Title: divIVA, Septum site-determining protein DivIVA in Bacillus subtilis

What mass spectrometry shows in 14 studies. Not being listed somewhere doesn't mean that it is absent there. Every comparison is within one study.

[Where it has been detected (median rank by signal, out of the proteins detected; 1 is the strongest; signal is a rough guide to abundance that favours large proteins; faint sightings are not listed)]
cultured cells [#180 of 1600 (9 studies, middle half 99 to 240)]
pellicle biofilm [#220 of 2500 (1 study)]
spores and germinating cells [#230 of 1500 (1 study)]
spores [#620 of 1500 (2 studies, 430 to 820)]

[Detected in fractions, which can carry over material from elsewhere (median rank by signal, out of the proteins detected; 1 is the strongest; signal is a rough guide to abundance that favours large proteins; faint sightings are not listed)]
cultured cells, cytosol [#120 of 800 (1 study)]
cultured cells, soluble fraction [#190 of 1700 (1 study)]

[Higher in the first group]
3% ethanol (60 min) vs untreated, in rsbRA/rsbS stop-codon strain [Bacillus subtilis PY79 cells with stop codons in rsbRA and rsbS and deletion of other stressosome components]: 1.5-fold (n=3)
transition phase vs late exponential phase, wild type [Bacillus subtilis 168 cells grown in LB]: 1.5-fold (n=4)
transition phase vs late exponential phase, ymcA deletion [Bacillus subtilis 168 cells grown in LB]: 1.6-fold (n=4)